gsto-1, Glutathione transferase omega-1, Caenorhabditis elegans

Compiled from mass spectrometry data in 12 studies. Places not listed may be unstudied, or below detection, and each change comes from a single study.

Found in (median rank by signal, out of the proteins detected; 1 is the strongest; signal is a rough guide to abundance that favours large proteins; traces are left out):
  gravid adult: #690 of 3400 (1 study)
  whole organism: #1800 of 4500 (3 studies, 250 to 2900)
  larva: #1600 of 3300 (1 study)
  whole body: #2000 of 5100 (3 studies, 1900 to 3000)
  whole animal: #2000 of 3600 (2 studies, 700 to 3300)
  L4 larva: #2600 of 6000 (1 study)
  dauer larva: #2100 of 3100 (1 study)
  young adult: #3700 of 5400 (1 study)

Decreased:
  added Sip1 vs no added chaperone, in soluble fraction of lysate from non-synchronized hsp-17 deletion Caenorhabditis elegans heated at 37 °C: quantified only in lysate alone (n=4)
  ncl-1 RNAi vs control RNAi at adult day 2, in whole adult Caenorhabditis elegans worms fed E. coli HT115: 1.6x (n=5)
  adult day 12 vs adult day 2, both control RNAi, in whole adult Caenorhabditis elegans worms fed E. coli HT115: 2x (n=5)
  rpn-6 RNAi vs empty vector RNAi, in whole day 5 adult Caenorhabditis elegans worms: 1.6x (n=3)